# 5-Hydroxyisouric acid

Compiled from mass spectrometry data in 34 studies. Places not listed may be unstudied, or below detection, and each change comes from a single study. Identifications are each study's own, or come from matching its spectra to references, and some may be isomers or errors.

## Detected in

* blood plasma (Homo sapiens) — 8 studies
* bone marrow-derived macrophages (Mus musculus) — 3 studies
* cerebrospinal fluid (Homo sapiens) — 2 studies
* platelets (Homo sapiens) — 2 studies
* red blood cells (Homo sapiens) — 2 studies
* lung (Mus musculus) — 2 studies
* blood plasma (Mus musculus) — 2 studies
* kidney (Mus musculus) — 2 studies
* liver (Mus musculus) — 2 studies
* spleen (Mus musculus) — 2 studies
* blood serum (Mus musculus) — 2 studies
* larva (Danio rerio) — 1 study
* fibroblasts (Homo sapiens) — 1 study
* MCF7 cells (Homo sapiens) — 1 study
* amniotic fluid (Homo sapiens) — 1 study
* blood serum (Homo sapiens) — 1 study
* CD8 CAR-T cells (Homo sapiens) — 1 study
* blood (Homo sapiens) — 1 study
* kidney cortex (Mus musculus) — 1 study
* red blood cells (Mus musculus) — 1 study
* feces (Mus musculus) — 1 study
* heart (Mus musculus) — 1 study
* duodenum (Mus musculus) — 1 study
* brain (Mus musculus) — 1 study
* colon (Mus musculus) — 1 study
* skeletal muscle (tibialis anterior) (Mus musculus) — 1 study
* skeletal muscle (upper arm) (Mus musculus) — 1 study
* spleen and lymph node CD8+ T cells (Mus musculus) — 1 study
* peripheral blood mononuclear cells (Mus musculus) — 1 study
* spleen macrophages (Mus musculus) — 1 study
* liver macrophages (Mus musculus) — 1 study
* CAR-T cells (Mus musculus) — 1 study
* bone marrow-derived macrophages (Mus musculus with Escherichia coli) — 1 study
* liver (Rattus norvegicus) — 1 study
* cultured cells (Salmonella enterica) — 1 study
* feces (microbial community with Mus musculus) — 1 study

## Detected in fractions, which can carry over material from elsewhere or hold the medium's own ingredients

* culture medium (Homo sapiens) — 1 study

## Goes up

* bone marrow-derived macrophages from mice, cultured with L929-conditioned medium; LPS priming and ATP stimulation vs untreated: 3.3-fold (n=4)
* bone marrow-derived macrophages differentiated in culture from mice; heat-killed vs live E. coli (18 h), wild type: 2-fold (n=7)
* Salmonella enterica cells grown in MOPS-glucose minimal medium; 400 µM H2O2 (30 min) vs untreated: 8.3-fold (n=5)
* liver of aged mice vs liver of aged C57BL/6 mice; Berkeley sickle cell model vs wild type: 2.3-fold (n=8)
* donated human platelet concentrates in plasma; 4 °C with agitation vs 22 °C with agitation, day 7 of storage: 2.7-fold (n=8)
* donated human platelet concentrates in plasma; 4 °C with agitation vs 22 °C with agitation, day 14 of storage: 8.5-fold (n=8)
* donated human platelet concentrates in plasma; 4 °C without agitation vs 22 °C with agitation, day 7 of storage: 3.2-fold (n=8)
* donated human platelet concentrates in plasma; 4 °C without agitation vs 22 °C with agitation, day 14 of storage: 9.2-fold (n=8)

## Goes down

* bone marrow-derived macrophages differentiated in culture from mice; live E. coli (18 h) vs untreated, wild type: 2.7-fold (n=3)
* feces of mice; iron dextran infusion vs saline infusion: 1.5-fold (n=27)
* stool of mice; 8 Gy irradiation vs not irradiated, both after iron dextran infusion: 2.5-fold (n=4)
* stool of mice; 11 Gy irradiation vs not irradiated, both after iron dextran infusion: 2.2-fold (n=4)
* leukodepleted packed red blood cells from healthy adult donors in ACD-A/AS-3 additive solution, cold-stored; 42 days of cold storage vs 1 day: 2.2-fold (n=6)